# Gstm6 (Glutathione S-transferase Mu 6) in Mus musculus

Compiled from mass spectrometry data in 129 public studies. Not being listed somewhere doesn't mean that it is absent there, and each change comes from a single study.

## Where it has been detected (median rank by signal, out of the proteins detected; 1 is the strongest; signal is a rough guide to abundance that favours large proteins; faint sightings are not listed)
primary hepatocytes [no. 230 of 4900 (2 studies, 75 to 380)]
testis [no. 360 of 5500 (8 studies, middle half 220 to 520)]
liver [no. 840 of 4800 (82 studies, middle half 680 to 1200)]
somites [no. 1300 of 7500 (1 study)]
anterior presomitic mesoderm [no. 1400 of 7500 (1 study)]
posterior presomitic mesoderm [no. 1500 of 7400 (1 study)]
hepatocytes [no. 1400 of 3900 (5 studies, 590 to 2900)]
sperm [no. 1600 of 4600 (2 studies, 1000 to 2100)]
epididymal white adipose tissue [no. 1700 of 4800 (3 studies, 600 to 3200)]
tendon [no. 1200 of 2300 (1 study)]
quadriceps muscle [no. 1500 of 3100 (1 study)]
lens fiber cells [no. 1500 of 2400 (1 study)]
lens [no. 1800 of 3100 (2 studies, 1300 to 2200)]
Hepa 1-6 cells [no. 3000 of 7800 (1 study)]
spermatogonia [no. 3000 of 7300 (1 study)]
intestine [no. 2800 of 5300 (2 studies, 1500 to 4100)]
visceral adipose tissue [no. 3200 of 6300 (2 studies, 810 to 5500)]
round spermatids [no. 3200 of 6100 (2 studies, 1600 to 4700)]
stomach [no. 3600 of 7400 (2 studies, 3000 to 4100)]
hippocampus [no. 3300 of 6200 (4 studies, 1700 to 5800)]
sciatic nerve [no. 3700 of 7200 (2 studies, 2300 to 5100)]
jejunum [no. 4100 of 7600 (2 studies, 3600 to 4500)]
hypothalamus [no. 3700 of 6300 (3 studies, 2500 to 4200)]
skeletal muscle [no. 3200 of 4600 (1 study)]
large intestine [no. 4500 of 7300 (1 study)]
ovary [no. 4800 of 7900 (1 study)]
spermatocytes [no. 4600 of 7000 (1 study)]
subcutaneous adipose tissue [no. 5400 of 8700 (1 study)]
colon [no. 5500 of 8800 (1 study)]

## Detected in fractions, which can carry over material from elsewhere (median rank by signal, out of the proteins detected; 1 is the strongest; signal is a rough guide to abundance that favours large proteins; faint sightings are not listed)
liver, cytoplasm [no. 700 of 6600 (1 study)]
mesothelial cells, cytosol [no. 770 of 4200 (1 study)]
skeletal muscle, soluble fraction [no. 670 of 3100 (1 study)]
liver, membranes [no. 1000 of 3400 (1 study)]
liver, nuclear extract [no. 1900 of 6500 (1 study)]

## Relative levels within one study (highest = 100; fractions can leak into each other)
liver 100, brain 8, kidney 5
liver 100, brain 9, kidney 7
liver 100, stomach 13, large intestine 10, gonadal adipose tissue 7, down to brain 7

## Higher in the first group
hippocampus of 10-week-old male mice | CMTR1 conditional knockout (Emx1-Cre) vs wild type | 1.6-fold (n=4)
mouse small intestinal organoids grown in culture | hymeglusin vs untreated control | 1.8-fold (n=3)
mini-gut organoids grown from mouse Lgr5+ intestinal stem cells in Matrigel | differentiated enterocyte-like state (Wnt inhibition with IWP-2) vs crypt-like state (Wnt stimulation with CHIR99021) | 15-fold (n=3)
mini-gut organoids grown in Matrigel from mouse Lgr5+ intestinal stem cells | differentiated (Wnt inhibition, IWP-2) vs crypt-like (Wnt stimulation, CHIR99021) | 14-fold (n=3)
whole lenses of postnatal day 1 C57BL/6J mice vs whole lenses of embryonic day 15.5 C57BL/6J mice | postnatal day 1 vs embryonic day 15.5, wild type | 1.4-fold (n=3)
livers of 5-week-old HyD-LIR flox/flox mice | hepatocyte-specific HyD-LIR-Venus expression (Alb-Cre) vs HyD-LIR flox/flox control without Cre | 1.8-fold
liver of male C57BL/6 mice | NPLC0393 vs no NPLC0393, both with CCl4 | 1.3-fold (n=3)
liver of C57BL/6J mice | 4 weeks vs 1 week of age | 2.9-fold (n=10)
cytoplasmic fraction of livers from 3-month-old C57BL/6 mice | hepatocyte-specific Atg7 knockout vs control | 2.4-fold
cytoplasmic fraction of livers from 3-month-old C57BL/6 mice | hepatocyte Atg7 knockout with p62 S351A vs control | 2.5-fold
primary hepatocytes isolated from liver of adult male C57BL/6NTac mice and 2D-cultured vs liver of adult male C57BL/6NTac mice | 24 h 2D culture of primary hepatocytes vs whole liver | 12-fold (n=8)
sorted male germ cells from mouse testis | round spermatids vs late diplotene spermatocytes | 2.2-fold (n=3)
small intestinal crypts of young mice | dietary restriction vs ad libitum feeding | 4.2-fold (n=4)
testes of adult mice | Mov10l1 conditional knockout vs littermate control | 1.9-fold (n=5)

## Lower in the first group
decellularized extracellular matrix of colon from mice | DSS colitis day 80 vs healthy | 2.8-fold (n=5)
epididymal visceral white adipose tissue of mice | 8 weeks high-fat diet vs 8 weeks regular chow | quantified only in chow 8 wk (n=5)
liver of C57BL/6N-background mice | Apc/Smad4 intestinal cancer cachexia vs wild-type littermates, males | 1.4-fold (n=2)
liver of BALB/c nude mice | SEKI melanoma xenograft cachexia vs tumour-free controls, females | 1.4-fold (n=2)
liver of BALB/c nude mice | SEKI melanoma xenograft cachexia vs tumour-free controls, males | 1.4-fold (n=2)
liver of mice | HPRT1 DsiRNA lipid nanoparticles vs no lipid nanoparticles, LDLR knockout | 1.7-fold (n=3)
liver of adult male C57BL/6J mice | high-fat diet vs normal chow diet | 1.6-fold (n=2)
cytoplasmic fraction of livers from 3-month-old C57BL/6 mice | p62 T352A knock-in vs p62 wild type, both with hepatocyte Atg7 knockout | 1.9-fold
liver of adult male CD2F1 mice | C26 tumour-bearing cachexia vs PBS control, both vehicle-treated | 1.6-fold (n=4)
mouse MBEC4 brain microvascular endothelial cells | low arginine vs normal arginine medium, both with DMSO | 1.9-fold (n=3)
mouse MBEC4 brain microvascular endothelial cells | low arginine vs normal arginine medium, both with GCN2iB | 1.7-fold (n=3)

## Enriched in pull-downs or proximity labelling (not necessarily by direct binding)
streptavidin pull-downs from prostate of mice | Avi-PLEKHS1 pull-down vs untagged control pull-down, Pten wild type | 3.4-fold (n=2)

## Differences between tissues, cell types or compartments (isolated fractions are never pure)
Mus musculus nuclear extract | kidney vs liver, ZT4 | 16-fold lower (n=3)
Mus musculus nuclear extract | kidney vs liver, ZT7 | 8-fold lower (n=3)
hepatocytes sorted by CD73 and E-cadherin from mouse liver | lobule layer 8 vs lobule layer 1 | 3.5-fold lower (n=5)
Mus musculus | liver vs brain | 12-fold higher (n=2)
Mus musculus | liver vs brain | 11-fold higher (n=2)
Mus musculus nuclear extract | lung vs liver, ZT7 | 5.6-fold lower (n=3)
Mus musculus nuclear extract | lung vs liver, ZT10 | 18-fold lower (n=3)